Proteins in mitochondria isolated from human HEK293T cells [1-224 of 2696]

Mitochondria were isolated from wild-type human embryonic kidney HEK293T cells by homogenization and differential centrifugation, collecting the organelles in a 10,000 g pellet. The proteins were digested with trypsin and measured by label-free data-independent acquisition mass spectrometry. This is the wild-type reference for a study of ICP55 (XPNPEP3), a mitochondrial aminopeptidase that trims one residue from the N-terminus of many imported proteins after presequence removal.

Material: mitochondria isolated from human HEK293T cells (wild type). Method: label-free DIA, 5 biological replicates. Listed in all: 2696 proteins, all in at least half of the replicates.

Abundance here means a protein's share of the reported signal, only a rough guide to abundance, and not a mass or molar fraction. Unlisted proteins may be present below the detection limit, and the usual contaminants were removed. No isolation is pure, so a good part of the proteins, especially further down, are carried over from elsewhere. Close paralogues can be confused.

| symbol | accession | description | amount (%) | detected in |
| --- | --- | --- | --- | --- |
| SLC25A5 | P05141 | ADP/ATP translocase 2 | 1.1 | 5/5 |
| HSPE1 | P61604 | 10 kDa heat shock protein, mitochondrial | 1.1 | 5/5 |
| ATP5F1A | P25705 | ATP synthase F(1) complex subunit alpha, mitochondrial | 0.89 | 5/5 |
| ATP5F1B | P06576 | ATP synthase F(1) complex subunit beta, mitochondrial | 0.77 | 5/5 |
| HSPA9 | P38646 | Stress-70 protein, mitochondrial | 0.68 | 5/5 |
| HSPD1 | P10809 | 60 kDa heat shock protein, mitochondrial | 0.62 | 5/5 |
| MDH2 | P40926 | Malate dehydrogenase, mitochondrial | 0.56 | 5/5 |
| PHB2 | Q99623 | Prohibitin-2 | 0.56 | 5/5 |
| ATP5MF | P56134 | ATP synthase F(0) complex subunit f, mitochondrial | 0.51 | 5/5 |
| TUFM | P49411 | Elongation factor Tu, mitochondrial | 0.51 | 5/5 |
| PRDX3 | P30048 | Thioredoxin-dependent peroxide reductase, mitochondrial | 0.48 | 5/5 |
| PHB1 | P35232 | Prohibitin 1 | 0.44 | 5/5 |
| SLC25A3 | Q00325 | Solute carrier family 25 member 3 | 0.43 | 5/5 |
| CS | O75390 | Citrate synthase, mitochondrial | 0.42 | 5/5 |
| HSPA5 | P11021 | Endoplasmic reticulum chaperone BiP | 0.42 | 5/5 |
| PDHB | P11177 | Pyruvate dehydrogenase E1 component subunit beta, mitochondrial | 0.42 | 5/5 |
| C1QBP | Q07021 | Complement component 1 Q subcomponent-binding protein, mitochondrial | 0.4 | 5/5 |
| COX4I1 | P13073 | Cytochrome c oxidase subunit 4 isoform 1, mitochondrial | 0.38 | 5/5 |
| CALR | P27797 | Calreticulin | 0.37 | 5/5 |
| SHMT2 | P34897 | Serine hydroxymethyltransferase, mitochondrial | 0.36 | 5/5 |
| TOMM22 | Q9NS69 | Mitochondrial import receptor subunit TOM22 homolog | 0.36 | 5/5 |
| ATP5PO | P48047 | ATP synthase peripheral stalk subunit OSCP, mitochondrial | 0.33 | 5/5 |
| VDAC2 | P45880 | Non-selective voltage-gated ion channel VDAC2 | 0.33 | 5/5 |
| HADHA | P40939 | Trifunctional enzyme subunit alpha, mitochondrial | 0.33 | 5/5 |
| ACTB | P60709 | Actin, cytoplasmic 1 | 0.33 | 5/5 |
| TRAP1 | Q12931 | Heat shock protein 75 kDa, mitochondrial | 0.32 | 5/5 |
| VDAC1 | P21796 | Non-selective voltage-gated ion channel VDAC1 | 0.31 | 5/5 |
| HSP90B1 | P14625 | Endoplasmin | 0.31 | 5/5 |
| IMMT | Q16891 | MICOS complex subunit MIC60 | 0.3 | 5/5 |
| LRPPRC | P42704 | Leucine-rich PPR motif-containing protein, mitochondrial | 0.3 | 5/5 |
| COX5A | P20674 | Cytochrome c oxidase subunit 5A, mitochondrial | 0.29 | 5/5 |
| AK2 | P54819 | Adenylate kinase 2, mitochondrial | 0.29 | 5/5 |
| PDHA1 | P08559 | Pyruvate dehydrogenase E1 component subunit alpha, somatic form, mitochondrial | 0.29 | 5/5 |
| GOT2 | P00505 | Aspartate aminotransferase, mitochondrial | 0.29 | 5/5 |
| ECHS1 | P30084 | Enoyl-CoA hydratase, mitochondrial | 0.28 | 5/5 |
| NDUFB11 | Q9NX14 | NADH dehydrogenase [ubiquinone] 1 beta subcomplex subunit 11, mitochondrial | 0.28 | 5/5 |
| CANX | P27824 | Calnexin | 0.28 | 5/5 |
| ATP5F1D | P30049 | ATP synthase F(1) complex subunit delta, mitochondrial | 0.28 | 5/5 |
| STOML2 | Q9UJZ1 | Stomatin-like protein 2, mitochondrial | 0.27 | 5/5 |
| COX6C | P09669 | Cytochrome c oxidase subunit 6C | 0.27 | 5/5 |
| ATP5ME | P56385 | ATP synthase F(0) complex subunit e, mitochondrial | 0.27 | 5/5 |
| ACADM | P11310 | Medium-chain specific acyl-CoA dehydrogenase, mitochondrial | 0.27 | 5/5 |
| MT-CO2 | P00403 | Cytochrome c oxidase subunit 2 | 0.27 | 5/5 |
| SDHB | P21912 | Succinate dehydrogenase [ubiquinone] iron-sulfur subunit, mitochondrial | 0.27 | 5/5 |
| OAT | P04181 | Ornithine aminotransferase, mitochondrial | 0.26 | 5/5 |
| ACAT1 | P24752 | Acetyl-CoA acetyltransferase, mitochondrial | 0.26 | 5/5 |
| HADH | Q16836 | Hydroxyacyl-coenzyme A dehydrogenase, mitochondrial | 0.26 | 5/5 |
| PDHA2 | P29803 | Pyruvate dehydrogenase E1 component subunit alpha, testis-specific form, mitochondrial | 0.26 | 5/5 |
| SFXN1 | Q9H9B4 | Sideroflexin-1 | 0.26 | 5/5 |
| COX7A2 | P14406 | Cytochrome c oxidase subunit 7A2, mitochondrial | 0.26 | 5/5 |
| H1-2 | P16403 | Histone H1.2 | 0.25 | 5/5 |
| ALDH18A1 | P54886 | Delta-1-pyrroline-5-carboxylate synthase | 0.25 | 5/5 |
| ATP5PD | O75947 | ATP synthase peripheral stalk subunit d, mitochondrial | 0.24 | 5/5 |
| PDIA6 | Q15084 | Protein disulfide-isomerase A6 | 0.24 | 5/5 |
| ATAD3B | Q5T9A4 | ATPase family AAA domain-containing protein 3B | 0.24 | 5/5 |
| TFAM | Q00059 | Transcription factor A, mitochondrial | 0.24 | 5/5 |
| GLUD1 | P00367 | Glutamate dehydrogenase 1, mitochondrial | 0.23 | 5/5 |
| HADHB | P55084 | Trifunctional enzyme subunit beta, mitochondrial | 0.23 | 5/5 |
| HSD17B10 | Q99714 | 3-hydroxyacyl-CoA dehydrogenase type-2 | 0.23 | 5/5 |
| ATAD3A | Q9NVI7 | ATPase family AAA domain-containing protein 3A | 0.23 | 5/5 |
| SLIRP | Q9GZT3 | SRA stem-loop-interacting RNA-binding protein, mitochondrial | 0.23 | 5/5 |
| COX5B | P10606 | Cytochrome c oxidase subunit 5B, mitochondrial | 0.23 | 5/5 |
| MTHFD1L | Q6UB35 | Monofunctional C1-tetrahydrofolate synthase, mitochondrial | 0.22 | 5/5 |
| SLC25A11 | Q02978 | Mitochondrial 2-oxoglutarate/malate carrier protein | 0.22 | 5/5 |
| H2BC20P | Q6DN03 | Putative histone H2B type 2-C | 0.22 | 5/5 |
| ATP5MG | O75964 | ATP synthase F(0) complex subunit g, mitochondrial | 0.22 | 5/5 |
| VDAC3 | Q9Y277 | Non-selective voltage-gated ion channel VDAC3 | 0.21 | 5/5 |
| HSPA8 | P11142 | Heat shock cognate 71 kDa protein | 0.21 | 5/5 |
| PDIA3 | P30101 | Protein disulfide-isomerase A3 | 0.21 | 5/5 |
| MTHFD2 | P13995 | Bifunctional methylenetetrahydrofolate dehydrogenase/cyclohydrolase, mitochondrial | 0.21 | 5/5 |
| CYCS | P99999 | Cytochrome c | 0.21 | 5/5 |
| ACO2 | Q99798 | Aconitate hydratase, mitochondrial | 0.21 | 5/5 |
| NDUFA13 | Q9P0J0 | NADH dehydrogenase [ubiquinone] 1 alpha subcomplex subunit 13 | 0.2 | 5/5 |
| GANAB | Q14697 | Neutral alpha-glucosidase AB | 0.2 | 5/5 |
| AIFM1 | O95831 | Apoptosis-inducing factor 1, mitochondrial | 0.2 | 5/5 |
| VIM | P08670 | Vimentin | 0.2 | 5/5 |
| NDUFS7 | O75251 | NADH dehydrogenase [ubiquinone] iron-sulfur protein 7, mitochondrial | 0.2 | 5/5 |
| NDUFS3 | O75489 | NADH dehydrogenase [ubiquinone] iron-sulfur protein 3, mitochondrial | 0.2 | 5/5 |
| ATP5F1C | P36542 | ATP synthase F(1) complex subunit gamma, mitochondrial | 0.2 | 5/5 |
| LRRC59 | Q96AG4 | Leucine-rich repeat-containing protein 59 | 0.2 | 5/5 |
| TIMM50 | Q3ZCQ8 | Mitochondrial import inner membrane translocase subunit TIM50 | 0.19 | 5/5 |
| SSBP1 | Q04837 | Single-stranded DNA-binding protein, mitochondrial | 0.18 | 5/5 |
| CHCHD2 | Q9Y6H1 | Coiled-coil-helix-coiled-coil-helix domain-containing protein 2 | 0.18 | 5/5 |
| RAB1B | Q9H0U4 | Ras-related protein Rab-1B | 0.18 | 5/5 |
| NDUFB8 | O95169 | NADH dehydrogenase [ubiquinone] 1 beta subcomplex subunit 8, mitochondrial | 0.18 | 5/5 |
| DLD | P09622 | Dihydrolipoyl dehydrogenase, mitochondrial | 0.18 | 5/5 |
| MRPL12 | P52815 | Large ribosomal subunit protein bL12m | 0.18 | 5/5 |
| SLC25A24 | Q6NUK1 | Mitochondrial adenyl nucleotide antiporter SLC25A24 | 0.18 | 5/5 |
| NDUFS8 | O00217 | NADH dehydrogenase [ubiquinone] iron-sulfur protein 8, mitochondrial | 0.18 | 5/5 |
| GLUD2 | P49448 | Glutamate dehydrogenase 2, mitochondrial | 0.18 | 5/5 |
| PPIB | P23284 | Peptidyl-prolyl cis-trans isomerase B | 0.18 | 5/5 |
| ETFB | P38117 | Electron transfer flavoprotein subunit beta | 0.17 | 5/5 |
| SLC25A13 | Q9UJS0 | Electrogenic aspartate/glutamate antiporter SLC25A13, mitochondrial | 0.17 | 5/5 |
| NDUFB6 | O95139 | NADH dehydrogenase [ubiquinone] 1 beta subcomplex subunit 6 | 0.17 | 5/5 |
| DARS2 | Q6PI48 | Aspartate--tRNA ligase, mitochondrial | 0.17 | 5/5 |
| TOMM40 | O96008 | Mitochondrial import receptor subunit TOM40 homolog | 0.17 | 5/5 |
| PGAM5 | Q96HS1 | Serine/threonine-protein phosphatase PGAM5, mitochondrial | 0.17 | 5/5 |
| CKMT1A | P12532 | Creatine kinase U-type, mitochondrial | 0.17 | 5/5 |
| NDUFB4 | O95168 | NADH dehydrogenase [ubiquinone] 1 beta subcomplex subunit 4 | 0.17 | 5/5 |
| PPIF | P30405 | Peptidyl-prolyl cis-trans isomerase F, mitochondrial | 0.17 | 5/5 |
| AGK | Q53H12 | Acylglycerol kinase, mitochondrial | 0.17 | 5/5 |
| MTCH2 | Q9Y6C9 | Mitochondrial carrier homolog 2 | 0.17 | 5/5 |
| ALDH2 | P05091 | Aldehyde dehydrogenase, mitochondrial | 0.17 | 5/5 |
| DLAT | P10515 | Dihydrolipoyllysine-residue acetyltransferase component of pyruvate dehydrogenase complex, mitochondrial | 0.16 | 5/5 |
| FAM162A | Q96A26 | Protein FAM162A | 0.16 | 5/5 |
| NIPSNAP1 | Q9BPW8 | Protein NipSnap homolog 1 | 0.16 | 5/5 |
| RPN1 | P04843 | Dolichyl-diphosphooligosaccharide--protein glycosyltransferase subunit 1 | 0.16 | 5/5 |
| ETFA | P13804 | Electron transfer flavoprotein subunit alpha, mitochondrial | 0.16 | 5/5 |
| RAB3D | O95716 | Ras-related protein Rab-3D | 0.16 | 5/5 |
| RPL23 | P62829 | Large ribosomal subunit protein uL14 | 0.15 | 5/5 |
| TSFM | P43897 | Elongation factor Ts, mitochondrial | 0.15 | 5/5 |
| MRPS34 | P82930 | Small ribosomal subunit protein mS34 | 0.15 | 5/5 |
| MRPL15 | Q9P015 | Large ribosomal subunit protein uL15m | 0.15 | 5/5 |
| TIMM44 | O43615 | Mitochondrial import inner membrane translocase subunit TIM44 | 0.15 | 5/5 |
| IDH3A | P50213 | Isocitrate dehydrogenase [NAD] subunit alpha, mitochondrial | 0.15 | 5/5 |
| HIGD1A | Q9Y241 | HIG1 domain family member 1A, mitochondrial | 0.15 | 5/5 |
| NDUFS2 | O75306 | NADH dehydrogenase [ubiquinone] iron-sulfur protein 2, mitochondrial | 0.15 | 5/5 |
| BSG | P35613 | Basigin | 0.15 | 5/5 |
| MRPS28 | Q9Y2Q9 | Small ribosomal subunit protein bS1m | 0.15 | 5/5 |
| SLC25A4 | P12235 | ADP/ATP translocase 1 | 0.15 | 5/5 |
| LONP1 | P36776 | Lon protease homolog, mitochondrial | 0.15 | 5/5 |
| MRPL17 | Q9NRX2 | Large ribosomal subunit protein bL17m | 0.15 | 5/5 |
| UQCRC1 | P31930 | Cytochrome b-c1 complex subunit 1, mitochondrial | 0.15 | 5/5 |
| H1-4 | P10412 | Histone H1.4 | 0.15 | 5/5 |
| SDHA | P31040 | Succinate dehydrogenase [ubiquinone] flavoprotein subunit, mitochondrial | 0.15 | 5/5 |
| SLC25A6 | P12236 | ADP/ATP translocase 3 | 0.15 | 5/5 |
| HNRNPA2B1 | P22626 | Heterogeneous nuclear ribonucleoproteins A2/B1 | 0.15 | 5/5 |
| ECI1 | P42126 | Enoyl-CoA delta isomerase 1, mitochondrial | 0.15 | 5/5 |
| NDUFV1 | P49821 | NADH dehydrogenase [ubiquinone] flavoprotein 1, mitochondrial | 0.15 | 5/5 |
| PGRMC1 | O00264 | Membrane-associated progesterone receptor component 1 | 0.14 | 5/5 |
| MRPL37 | Q9BZE1 | Large ribosomal subunit protein mL37 | 0.14 | 5/5 |
| NDUFV2 | P19404 | NADH dehydrogenase [ubiquinone] flavoprotein 2, mitochondrial | 0.14 | 5/5 |
| MRPL54 | Q6P161 | Large ribosomal subunit protein mL54 | 0.14 | 5/5 |
| DNAJA3 | Q96EY1 | DnaJ homolog subfamily A member 3, mitochondrial | 0.14 | 5/5 |
| GFM1 | Q96RP9 | Elongation factor G, mitochondrial | 0.14 | 5/5 |
| NDUFS1 | P28331 | NADH-ubiquinone oxidoreductase 75 kDa subunit, mitochondrial | 0.14 | 5/5 |
| CMC1 | Q7Z7K0 | COX assembly mitochondrial protein homolog | 0.14 | 5/5 |
| IARS2 | Q9NSE4 | Isoleucine--tRNA ligase, mitochondrial | 0.14 | 5/5 |
| NDUFA5 | Q16718 | NADH dehydrogenase [ubiquinone] 1 alpha subcomplex subunit 5 | 0.14 | 5/5 |
| CPOX | P36551 | Oxygen-dependent coproporphyrinogen-III oxidase, mitochondrial | 0.14 | 5/5 |
| GLRX5 | Q86SX6 | Glutaredoxin-related protein 5, mitochondrial | 0.14 | 5/5 |
| NDUFA2 | O43678 | NADH dehydrogenase [ubiquinone] 1 alpha subcomplex subunit 2 | 0.13 | 5/5 |
| TOMM70 | O94826 | Mitochondrial import receptor subunit TOM70 | 0.13 | 5/5 |
| PDIA4 | P13667 | Protein disulfide-isomerase A4 | 0.13 | 5/5 |
| DLST | P36957 | Dihydrolipoyllysine-residue succinyltransferase component of 2-oxoglutarate dehydrogenase complex, mitochondrial | 0.13 | 5/5 |
| HSPA1A | P0DMV8 | Heat shock 70 kDa protein 1A | 0.13 | 5/5 |
| MRPL58 | Q14197 | Large ribosomal subunit protein mL62 | 0.13 | 5/5 |
| NDUFA9 | Q16795 | NADH dehydrogenase [ubiquinone] 1 alpha subcomplex subunit 9, mitochondrial | 0.13 | 5/5 |
| CYB5R3 | P00387 | NADH-cytochrome b5 reductase 3 | 0.13 | 5/5 |
| CHCHD3 | Q9NX63 | MICOS complex subunit MIC19 | 0.13 | 5/5 |
| ATP5PF | P18859 | ATP synthase peripheral stalk subunit F6, mitochondrial | 0.13 | 5/5 |
| HAX1 | O00165 | HCLS1-associated protein X-1 | 0.13 | 5/5 |
| GATD3 | P0DPI2 | Glutamine amidotransferase-like class 1 domain-containing protein 3, mitochondrial | 0.13 | 5/5 |
| SOD2 | P04179 | Superoxide dismutase [Mn], mitochondrial | 0.13 | 5/5 |
| FH | P07954 | Fumarate hydratase, mitochondrial | 0.13 | 5/5 |
| MRPS23 | Q9Y3D9 | Small ribosomal subunit protein mS23 | 0.13 | 5/5 |
| APOO | Q9BUR5 | MICOS complex subunit MIC26 | 0.13 | 5/5 |
| PRKCSH | P14314 | Glucosidase 2 subunit beta | 0.13 | 5/5 |
| P4HB | P07237 | Protein disulfide-isomerase | 0.12 | 5/5 |
| SAMM50 | Q9Y512 | Sorting and assembly machinery component 50 homolog | 0.12 | 5/5 |
| NIPSNAP2 | O75323 | Protein NipSnap homolog 2 | 0.12 | 5/5 |
| RPS7 | P62081 | Small ribosomal subunit protein eS7 | 0.12 | 5/5 |
| GRPEL1 | Q9HAV7 | GrpE protein homolog 1, mitochondrial | 0.12 | 5/5 |
| PNPT1 | Q8TCS8 | Polyribonucleotide nucleotidyltransferase 1, mitochondrial | 0.12 | 5/5 |
| SSR1 | P43307 | Translocon-associated protein subunit alpha | 0.12 | 5/5 |
| PRDX5 | P30044 | Peroxiredoxin-5, mitochondrial | 0.12 | 5/5 |
| PPA2 | Q9H2U2 | Inorganic pyrophosphatase 2, mitochondrial | 0.12 | 5/5 |
| UBB | P0CG47 | Polyubiquitin-B | 0.12 | 5/5 |
| MGST3 | O14880 | Glutathione S-transferase 3, mitochondrial | 0.12 | 5/5 |
| UQCRB | P14927 | Cytochrome b-c1 complex subunit 7 | 0.12 | 5/5 |
| MRPL40 | Q9NQ50 | Large ribosomal subunit protein mL40 | 0.12 | 5/5 |
| MRPL41 | Q8IXM3 | Large ribosomal subunit protein mL41 | 0.12 | 5/5 |
| DDOST | P39656 | Dolichyl-diphosphooligosaccharide--protein glycosyltransferase 48 kDa subunit | 0.12 | 5/5 |
| MRPL19 | P49406 | Large ribosomal subunit protein bL19m | 0.12 | 5/5 |
| MRPL55 | Q7Z7F7 | Large ribosomal subunit protein mL55 | 0.12 | 5/5 |
| HYOU1 | Q9Y4L1 | Hypoxia up-regulated protein 1 | 0.12 | 5/5 |
| TIMM23 | O14925 | Mitochondrial import inner membrane translocase subunit Tim23 | 0.12 | 5/5 |
| MRPL46 | Q9H2W6 | Large ribosomal subunit protein mL46 | 0.12 | 5/5 |
| LETM1 | O95202 | Mitochondrial proton/calcium exchanger protein | 0.12 | 5/5 |
| ACSL3 | O95573 | Fatty acid CoA ligase Acsl3 | 0.11 | 5/5 |
| RPL38 | P63173 | Large ribosomal subunit protein eL38 | 0.11 | 5/5 |
| ME2 | P23368 | NAD-dependent malic enzyme, mitochondrial | 0.11 | 5/5 |
| MRPS27 | Q92552 | Small ribosomal subunit protein mS27 | 0.11 | 5/5 |
| TRMT10C | Q7L0Y3 | tRNA methyltransferase 10 homolog C | 0.11 | 5/5 |
| NEFL | P07196 | Neurofilament light polypeptide | 0.11 | 5/5 |
| PARP1 | P09874 | Poly [ADP-ribose] polymerase 1 | 0.11 | 5/5 |
| MRPS26 | Q9BYN8 | Small ribosomal subunit protein mS26 | 0.11 | 5/5 |
| YARS2 | Q9Y2Z4 | Tyrosine--tRNA ligase, mitochondrial | 0.11 | 5/5 |
| NDUFA10 | O95299 | NADH dehydrogenase [ubiquinone] 1 alpha subcomplex subunit 10, mitochondrial | 0.11 | 5/5 |
| TUBA1C | Q9BQE3 | Tubulin alpha-1C chain | 0.11 | 5/5 |
| RAP1B | P61224 | Ras-related protein Rap-1b | 0.11 | 5/5 |
| COX6B1 | P14854 | Cytochrome c oxidase subunit 6B1 | 0.11 | 5/5 |
| MRPL21 | Q7Z2W9 | Large ribosomal subunit protein bL21m | 0.11 | 5/5 |
| NDUFA4 | O00483 | Cytochrome c oxidase subunit NDUFA4 | 0.11 | 5/5 |
| NT5DC2 | Q9H857 | 5'-nucleotidase domain-containing protein 2 | 0.11 | 5/5 |
| MTX1 | Q13505 | Metaxin-1 | 0.11 | 5/5 |
| ALDH1B1 | P30837 | Aldehyde dehydrogenase X, mitochondrial | 0.11 | 5/5 |
| DHX30 | Q7L2E3 | ATP-dependent RNA helicase DHX30 | 0.11 | 5/5 |
| TIMM13 | Q9Y5L4 | Mitochondrial import inner membrane translocase subunit Tim13 | 0.11 | 5/5 |
| MRPS9 | P82933 | Small ribosomal subunit protein uS9m | 0.11 | 5/5 |
| GHITM | Q9H3K2 | Growth hormone-inducible transmembrane protein | 0.11 | 5/5 |
| NDUFA11 | Q86Y39 | NADH dehydrogenase [ubiquinone] 1 alpha subcomplex subunit 11 | 0.11 | 5/5 |
| NDUFAF2 | Q8N183 | NADH dehydrogenase [ubiquinone] 1 alpha subcomplex assembly factor 2 | 0.1 | 5/5 |
| NDUFS5 | O43920 | NADH dehydrogenase [ubiquinone] iron-sulfur protein 5 | 0.1 | 5/5 |
| IDH2 | P48735 | Isocitrate dehydrogenase [NADP], mitochondrial | 0.1 | 5/5 |
| ACTG1 | P63261 | Actin, cytoplasmic 2 | 0.1 | 4/5 |
| CLPP | Q16740 | ATP-dependent Clp protease proteolytic subunit, mitochondrial | 0.1 | 5/5 |
| NDUFAF3 | Q9BU61 | NADH dehydrogenase [ubiquinone] 1 alpha subcomplex assembly factor 3 | 0.1 | 5/5 |
| NDUFB10 | O96000 | NADH dehydrogenase [ubiquinone] 1 beta subcomplex subunit 10 | 0.1 | 5/5 |
| PYCR2 | Q96C36 | Pyrroline-5-carboxylate reductase 2 | 0.1 | 5/5 |
| CYC1 | P08574 | Cytochrome c1, heme protein, mitochondrial | 0.1 | 5/5 |
| NDUFA12 | Q9UI09 | NADH dehydrogenase [ubiquinone] 1 alpha subcomplex subunit 12 | 0.1 | 5/5 |
| MRPL24 | Q96A35 | Large ribosomal subunit protein uL24m | 0.1 | 5/5 |
| MRPL18 | Q9H0U6 | Large ribosomal subunit protein uL18m | 0.1 | 5/5 |
| SLC25A1 | P53007 | Tricarboxylate transport protein, mitochondrial | 0.1 | 5/5 |
| NDUFA8 | P51970 | NADH dehydrogenase [ubiquinone] 1 alpha subcomplex subunit 8 | 0.1 | 5/5 |
| ALDH1L2 | Q3SY69 | Mitochondrial 10-formyltetrahydrofolate dehydrogenase | 0.1 | 5/5 |
| UQCRC2 | P22695 | Cytochrome b-c1 complex subunit 2, mitochondrial | 0.1 | 5/5 |
| ATP5PB | P24539 | ATP synthase peripheral stalk subunit b, mitochondrial | 0.1 | 5/5 |
| GLS | O94925 | Glutaminase kidney isoform, mitochondrial | 0.1 | 5/5 |
| OXCT1 | P55809 | Succinyl-CoA:3-ketoacid coenzyme A transferase 1, mitochondrial | 0.1 | 5/5 |
| HIBADH | P31937 | 3-hydroxyisobutyrate dehydrogenase, mitochondrial | 0.1 | 5/5 |
| GADD45GIP1 | Q8TAE8 | Large ribosomal subunit protein mL64 | 0.1 | 5/5 |
| PMPCB | O75439 | Mitochondrial-processing peptidase subunit beta | 0.1 | 5/5 |

The most abundant proteins are mostly mitochondrial: the ADP/ATP carrier, ATP synthase subunits, the HSP60/HSP10 chaperonin, mortalin (HSPA9), prohibitins and TCA-cycle enzymes such as malate dehydrogenase and citrate synthase. Core histones and ER proteins such as BiP, calreticulin, endoplasmin and calnexin also rank high. Differential centrifugation gives a crude fraction that carries nuclear and ER material along with the mitochondria. The values are each protein's percentage share of the total signal, not absolute amounts.